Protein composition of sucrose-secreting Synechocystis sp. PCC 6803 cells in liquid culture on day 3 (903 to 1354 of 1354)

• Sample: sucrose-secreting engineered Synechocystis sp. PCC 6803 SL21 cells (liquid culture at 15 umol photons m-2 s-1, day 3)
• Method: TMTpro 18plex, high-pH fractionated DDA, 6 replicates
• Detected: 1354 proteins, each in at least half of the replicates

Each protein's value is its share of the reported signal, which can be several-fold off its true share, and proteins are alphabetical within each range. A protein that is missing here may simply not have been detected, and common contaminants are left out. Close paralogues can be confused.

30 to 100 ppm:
gene	description
accA	Acetyl-coenzyme A carboxylase carboxyl transferase subunit alpha
accC	Biotin carboxylase
accD	Acetyl-coenzyme A carboxylase carboxyl transferase subunit beta
apt	Adenine phosphoribosyltransferase
braG	High-affinity branched-chain amino acid transport ATP-binding protein
cbiT	Precorrin decarbocylase
ccmP	Carboxysome shell protein CcmP
cefD	Isopenicillin N epimerase
chlH	magnesium chelatase
cpcE	Phycocyanobilin lyase subunit alpha
cpcS1	Chromophore lyase CpcS/CpeS 1
crtE	Geranylgeranyl pyrophosphate synthase
crtO	Pyridine nucleotide-disulfide oxidoreductase domain-containing protein 2
ddh	2-hydroxyaciddehydrogenase
fumC	Fumarate hydratase class II
gdh	Glucose dehydrogenase
glnH/glnP	Glutamine-binding periplasmic protein/glutamine transport system permease protein
hemD	uroporphyrinogen-III C-methyltransferase
hemH	Ferrochelatase
hglK	HglK
hoxF	Hydrogenase subunit
hslO	33 kDa chaperonin
hypE	Hydrogenase expression/formation protein HypE
icfA	carbonic anhydrase
livF	High-affinity branched-chain amino acid transport ATP-binding protein BraG
livG	High-affinity branched-chain amino acid transport ATP-binding protein
llaI.2	LlaI.2 protein
lpxB	Lipid-A-disaccharide synthase
minE	Putative cell division topological specificity factor
mnmE	tRNA modification GTPase MnmE
ndhG	NAD(P)H-quinone oxidoreductase chain 6
nifS	cysteine desulfurase
pacS	Probable copper-transporting ATPase PacS
petC	Cytochrome b6/f complex iron-sulfur subunit
petJ	Cytochrome c6
phaA	Acetyl-CoA acetyltransferase
phrA	Deoxyribodipyrimidine photo-lyase
pmbA	PmbA protein
polA	DNA polymerase I
ppsA	Phosphoenolpyruvate synthase
preA	Prenyl transferase
prfB	Peptide chain release factor 2
prmA	Ribosomal protein L11 methyltransferase
purF	Amidophosphoribosyltransferase
pyrC	Dihydroorotase
pyrC'	Probable dihydroorotase-like protein
pyrE	Orotate phosphoribosyltransferase
raf1	RuBisCO accumulation factor 1
rfbD	GDP-mannose 4,6-dehydratase
rfbE	Perosamine synthetase
rimM	Ribosome maturation factor RimM
rnc1	Ribonuclease 3 1
rnhA	Ribonuclease HI
sbcD	Nuclease SbcCD subunit D
shc	Squalene-hopene-cyclase
sll0008	Sll0008 protein
sll0036	Uncharacterized protein sll0036
sll0066	Sll0066 protein
sll0169	Sll0169 protein
sll0268	Sll0268 protein
sll0301	Sll0301 protein
sll0325	Sll0325 protein
sll0418	2-methyl-6-phytyl-1,4-hydroquinone methyltransferase
sll0488	Sll0488 protein
sll0493	Sll0493 protein
sll0540	Sll0540 protein
sll0546	Uncharacterized protein sll0546
sll0585	Sll0585 protein
sll0596	Sll0596 protein
sll0602	Sll0602 protein
sll0630	Sll0630 protein
sll0659	Sll0659 protein
sll0744	Sll0744 protein
sll0761	Sll0761 protein
sll0909	Sll0909 protein
sll0938	Aspartate transaminase
sll1005	Regulatory protein for beta-lactamase
sll1049	Sll1049 protein
sll1064	Sll1064 protein
sll1186	Sll1186 protein
sll1217	Sll1217 protein
sll1220	Potential NAD-reducing hydrogenase subunit
sll1267	Sll1267 protein
sll1273	Sll1273 protein
sll1290	Uncharacterized ribonuclease sll1290
sll1307	Sll1307 protein
sll1367	Sll1367 protein
sll1369	Sll1369 protein
sll1372	Sll1372 protein
sll1378	Sll1378 protein
sll1388	Universal stress protein Sll1388
sll1459	Putative 5'-nucleotidase alr3139
sll1461	Sll1461 protein
sll1496	Mannose-1-phosphate guanyltransferase
sll1515	Sll1515 protein
sll1584	Sll1584 protein
sll1624	Regulatory components of sensory transduction system
sll1693	Sll1693 protein
sll1775	Sll1775 protein
sll1892	Sll1892 protein
sll1895	Uncharacterized protein sll1895
sll1902	Sll1902 protein
sll5035	ArsR family transcriptional regulatory protein
sll6055	Sll6055 protein
sll7034	Sll7034 protein
slr0076	Iron-sulfur cluster assembly SufBD family protein slr0076
slr0093	DnAJ-like protein slr0093
slr0106	Slr0106 protein
slr0110	Slr0110 protein
slr0112	Slr0112 protein
slr0184	Slr0184 protein
slr0209	Slr0209 protein
slr0280	Slr0280 protein
slr0333	Slr0333 protein
slr0361	Uncharacterized RNA pseudouridine synthase slr0361
slr0362	Slr0362 protein
slr0443	Slr0443 protein
slr0541	Slr0541 protein
slr0556	Pyridoxal phosphate homeostasis protein
slr0619	Slr0619 protein
slr0708	Slr0708 protein
slr0709	RutC family protein slr0709
slr0723	Slr0723 protein
slr0806	Slr0806 protein
slr0852	Slr0852 protein
slr0904	Slr0904 protein
slr0907	Slr0907 protein
slr0918	Methionine aminopeptidase A
slr0959	Slr0959 protein
slr0989	Probable transcriptional regulatory protein slr0989
slr0992	Putative tRNA (cytidine(34)-2'-O)-methyltransferase
slr1024	Slr1024 protein
slr1116	Slr1116 protein
slr1169	Slr1169 protein
slr1196	Slr1196 protein
slr1218	Slr1218 protein
slr1240	Slr1240 protein
slr1340	Slr1340 protein
slr1363	Slr1363 protein
slr1411	Putative nickel insertion protein
slr1534	Putative carboxypeptidase slr1534
slr1535	Slr1535 protein
slr1616	Slr1616 protein
slr1617	Slr1617 protein
slr1693	PatA subfamily
slr1815	Slr1815 protein
slr1923	Slr1923 protein
slr1949	Thylakoid membrane protein slr1949
slr1983	Regulatory components of sensory transduction system
slr2141	Methylenetetrahydrofolate reductase
slr5018	Slr5018 protein
slr5023	Slr5023 protein
slr5118	Slr5118 protein
slr7012	Slr7012 protein
ssl0259	UPF0150 protein ssl0259
ssl1911	Ssl1911 protein
ssl2138	Ssl2138 protein
ssl2420	Ssl2420 protein
ssr1258	UPF0150 protein ssr1258
ssr2422	Thylakoid membrane protein ssr2422
ssr2781	Ssr2781 protein
ssr3000	Ssr3000 protein
ssr3189	Ssr3189 protein
thiE	Thiamine-phosphate synthase
thiO/thiG	Bifunctional protein ThiO/ThiG
thyX	Flavin-dependent thymidylate synthase
trpG	Anthranilate synthase component II
tyrA	Prephenate dehydrogenase
ycf37	Ycf37 gene product
ycf40	Ycf40 protein
ydiU	Protein nucleotidyltransferase YdiU
yefM	Antitoxin YefM

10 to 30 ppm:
gene	description
ama	N-acyl-L-amino acid amidohydrolase
anmK	Anhydro-N-acetylmuramic acid kinase
argZ	Bifunctional arginine dihydrolase/ornithine cyclodeaminase ArgZ
aroQ	3-dehydroquinate dehydratase
bgl	beta-N-acetylhexosaminidase
bicA	Bicarbonate transporter BicA
bioB	Biotin synthase
carA	Carbamoyl phosphate synthase small chain
ccmK4	Carboxysome shell protein CcmK4
clpB1	Chaperone protein ClpB 1
clpX	ATP-dependent Clp protease ATP-binding subunit ClpX
coaE	Dephospho-CoA kinase
cscB	recombinant protein
csd	Probable cysteine desulfurase
ctpB	Carboxyl-terminal protease
cugP	UTP--glucose-1-phosphate uridylyltransferase
cysH	Phosphoadenosine 5'-phosphosulfate reductase
dspA	Drug sensory protein A
fabH	Beta-ketoacyl-[acyl-carrier-protein] synthase III
fraH	Heterocyst to vegetative cell connection protein
gmk	Guanylate kinase
hisG	ATP phosphoribosyltransferase
hisI	Histidine biosynthesis bifunctional protein HisIE
im30	Chloroplast membrane-associated 30 kD protein
ispD	2-C-methyl-D-erythritol 4-phosphate cytidylyltransferase
ispE	4-diphosphocytidyl-2-C-methyl-D-erythritol kinase
lepA	Elongation factor 4
lepB2	Probable signal peptidase I-2
ligA	DNA ligase
lpxD	UDP-3-O-acylglucosamine N-acyltransferase
lysS	Lysine--tRNA ligase
malK	Cytoplasmic membrane protein for maltose uptake
morR	MorR protein
mutS	DNA mismatch repair protein MutS
nadB	L-aspartate oxidase
nadK1	NAD kinase 1
nadK2	NAD kinase 2
ndhA	NAD(P)H-quinone oxidoreductase subunit 1
nhaS2	Na(+)/H(+) antiporter NhaS2
nrdR	Transcriptional repressor NrdR
panC/cmk	Bifunctional pantoate ligase/cytidylate kinase
pdxJ	Pyridoxine 5'-phosphate synthase
petC1	Cytochrome b6-f complex iron-sulfur subunit 1
pfkA1	ATP-dependent 6-phosphofructokinase 1
phaC	Poly(3-hydroxyalkanoate) polymerase subunit PhaC
pntB	NAD(P) transhydrogenase subunit beta
ppc	Phosphoenolpyruvate carboxylase
proA2	Gamma-glutamyl phosphate reductase 2
purE	N5-carboxyaminoimidazole ribonucleotide mutase
recA	Protein RecA
rfbC	dTDP-4-dehydrorhamnose 3,5-epimerase
rfbM	Phosphomannose isomerase
rlpA	Probable endolytic peptidoglycan transglycosylase RlpA
rpoD	RNA polymerase sigma factor
sbpA	Sulfate-binding protein
ski2	Antiviral protein
sll0007	Sll0007 protein
sll0141	Sll0141 protein
sll0142	Cation or drug efflux system protein
sll0175	Putative ORF1
sll0176	Sll0176 protein
sll0188	Sll0188 protein
sll0216	Sll0216 protein
sll0283	Sll0283 protein
sll0335	Uncharacterized protein sll0335
sll0396	OmpR subfamily
sll0414	Sll0414 protein
sll0487	Sll0487 protein
sll0498	Sll0498 protein
sll0558	Ycf53-like protein
sll0572	Sll0572 protein
sll0614	Sll0614 protein
sll0672	Cation-transporting ATPase E1-E2 ATPase
sll0742	Sll0742 protein
sll0749	Sll0749 protein
sll0759	ABC transporter
sll0854	Sll0854 protein
sll0888	Sll0888 protein
sll0905	Nucleoside triphosphate pyrophosphatase
sll0921	NarL subfamily
sll0981	Sll0981 protein
sll1109	Sll1109 protein
sll1174	Sll1174 protein
sll1178	Uncharacterized protein sll1178
sll1241	Sll1241 protein
sll1252	Sll1252 protein
sll1258	Sll1258 protein
sll1304	Probable ketose 3-epimerase
sll1306	Sll1306 protein
sll1308	Sll1308 protein
sll1358	Sll1358 protein
sll1571	Sll1571 protein
sll1623	ABC transporter
sll1691	Sll1691 protein
sll1702	Ycf51-like protein
sll1825	Aklaviketone reductase
sll1871	histidine kinase
sll1913	Sll1913 protein
sll1927	ABC transporter
sll1950	Sll1950 protein
sll1956	Sll1956 protein
sll2006	Sll2006 protein
sll5059	Two-component response regulator
sll5066	Sll5066 protein
sll5079	Sll5079 protein
sll6053	Sll6053 protein
sll7087	CRISPR-associated RAMP Cmr4
slr0021	Putative protease slr0021
slr0031	Slr0031 protein
slr0065	Slr0065 protein
slr0074	Iron-sulfur cluster assembly SufBD family protein slr0074
slr0145	Slr0145 protein
slr0217	Slr0217 protein
slr0233	Thioredoxin-like protein slr0233
slr0250	Slr0250 protein
slr0328	Putative low molecular weight protein-tyrosine-phosphatase slr0328
slr0354	ABC transporter
slr0386	Slr0386 protein
slr0427	CinA-like protein
slr0487	Slr0487 protein
slr0503	Ycf66-like protein
slr0514	Slr0514 protein
slr0582	Slr0582 protein
slr0583	Slr0583 protein
slr0586	Slr0586 protein
slr0596	Creatinine amidohydrolase
slr0598	Slr0598 protein
slr0613	Slr0613 protein
slr0689	Slr0689 protein
slr0782	L-amino acid dehydrogenase
slr0815	Slr0815 protein
slr0872	Slr0872 protein
slr0885	Slr0885 protein
slr0909	Slr0909 protein
slr0935	Slr0935 protein
slr0937	Slr0937 protein
slr0948	Slr0948 protein
slr1032	Slr1032 protein
slr1037	CheY subfamily
slr1043	Slr1043 protein
slr1076	Slr1076 protein
slr1104	Slr1104 protein
slr1143	Slr1143 protein
slr1166	Slr1166 protein
slr1177	Slr1177 protein
slr1258	Slr1258 protein
slr1266	Slr1266 protein
slr1270	Slr1270 protein
slr1406	Slr1406 protein
slr1410	Uncharacterized WD repeat-containing protein slr1410
slr1421	Slr1421 protein
slr1438	Slr1438 protein
slr1472	Slr1472 protein
slr1507	Slr1507 protein
slr1573	Purine nucleoside phosphorylase slr1573
slr1579	Slr1579 protein
slr1658	Slr1658 protein
slr1659	Slr1659 protein
slr1674	Slr1674 protein
slr1735	ABC transporter
slr1773	Slr1773 protein
slr1818	Slr1818 protein
slr1861	Slr1861 protein
slr1932	Slr1932 protein
slr1968	Slr1968 protein
slr1972	Uncharacterized PIN and TRAM-domain containing protein slr1972
slr2059	Ferredoxin
slr2070	Slr2070 protein
slr2099	histidine kinase
slr2100	Regulatory components of sensory transduction system
slr2122	Slr2122 protein
slr5087	Slr5087 protein
slr5088	Slr5088 protein
slr5110	HTH cro/C1-type domain-containing protein
slr6012	Slr6012 protein
slr7011	CRISPR-associated protein Csc3
slr7061	CRISPR-associated protein TM1812
slr8023	Carboxylic ester hydrolase
spkB	Serine/threonine-protein kinase B
ssl0312	Ssl0312 protein
ssl2781	Ssl2781 protein
ssl3382	Ssl3382 protein
ssl5065	Uncharacterized protein
ssl8003	Uncharacterized protein
ssr0657	Ssr0657 protein
ssr1766	Ssr1766 protein
ssr2201	Ssr2201 protein
ssr2554	Ssr2554 protein
ssr3188	Ssr3188 protein
ssr5009	Uncharacterized protein
ssr5117	Ssr5117 protein
ssr6048	Ssr6048 protein
ssr8013	Ssr8013 protein
sucC	Succinate--CoA ligase
suhB	Histidinol-phosphatase
ycf22	Ycf22 protein
ycf45	Ycf45 protein
ziaA	Zinc-transporting ATPase

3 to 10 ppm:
symbol	name
aroE	Shikimate dehydrogenase (NADP(+))
ccaA	Carbonic anhydrase
cscK	Fructokinase
cysE	Serine acetyltransferase
glpD	Glycerol-3-phosphate dehydrogenase
guaA	GMP synthase [glutamine-hydrolyzing]
ispG	4-hydroxy-3-methylbut-2-en-1-yl diphosphate synthase (ferredoxin)
kaiA	Circadian clock oscillator protein KaiA
moeA	Molybdopterin molybdenumtransferase
nadE	Glutamine-dependent NAD(+) synthetase
panD	Aspartate 1-decarboxylase
pdxA	4-hydroxythreonine-4-phosphate dehydrogenase
ppk	Polyphosphate kinase
pth	Peptidyl-tRNA hydrolase
ribBA	Riboflavin biosynthesis protein RibBA
rlmN	Probable dual-specificity RNA methyltransferase RlmN
rpmH	Large ribosomal subunit protein bL34
rsmB	Probable ribosomal RNA small subunit methyltransferase B
rsmE	Ribosomal RNA small subunit methyltransferase E
rsmG	Ribosomal RNA small subunit methyltransferase G
sll0038	PatA subfamily
sll0445	Sll0445 protein
sll0528	Putative zinc metalloprotease sll0528
sll0752	Sll0752 protein
sll0756	Sll0756 protein
sll0816	Uncharacterized oxidoreductase sll0816
sll0933	Sll0933 protein
sll1004	Sll1004 protein
sll1080	Sll1080 protein
sll1222	Sll1222 protein
sll1233	Sll1233 protein
sll1268	Sll1268 protein
sll1280	Sll1280 protein
sll1284	Serine esterase
sll1355	Sll1355 protein
sll1455	Sll1455 protein
sll1466	Sll1466 protein
sll1504	Sll1504 protein
sll1555	histidine kinase
sll1675	Sll1675 protein
sll1770	Uncharacterized protein sll1770
sll2002	Sll2002 protein
sll7062	CRISPR system ring nuclease SSO1393-like domain-containing protein
sll8007	DUF5615 domain-containing protein
slr0211	Slr0211 protein
slr0267	Ribosome biogenesis GTPase A
slr0305	TVP38/TMEM64 family membrane protein slr0305
slr0322	histidine kinase
slr0358	Slr0358 protein
slr0643	Slr0643 protein
slr0664	Slr0664 protein
slr0699	Slr0699 protein
slr0740	Slr0740 protein
slr1122	Slr1122 protein
slr1201	Slr1201 protein
slr1210	Slr1210 protein
slr1236	Slr1236 protein
slr1257	Slr1257 protein
slr1302	Slr1302 protein
slr1444	Slr1444 protein
slr1613	Slr1613 protein
slr1638	Slr1638 protein
slr1648	Slr1648 protein
slr1814	Slr1814 protein
slr1959	Slr1959 protein
slr1975	Renin-binding protein
slr1977	Slr1977 protein
slr2015	Slr2015 protein
slr2016	Slr2016 protein
slr2018	Slr2018 protein
slr2047	PhoH-like protein
slr2053	Slr2053 protein
slr2119	Slr2119 protein
slr6056	Slr6056 protein
slr6101	Slr6101 protein
slr7060	Slr7060 protein
ssl2733	Ssl2733 protein
ssl8008	Ssl8008 protein
ycf23	Ycf23 protein

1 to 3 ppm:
gene_name	protein_name
cysQ	Ammonium transport protein
slr0626	Slr0626 protein
slr1095	Slr1095 protein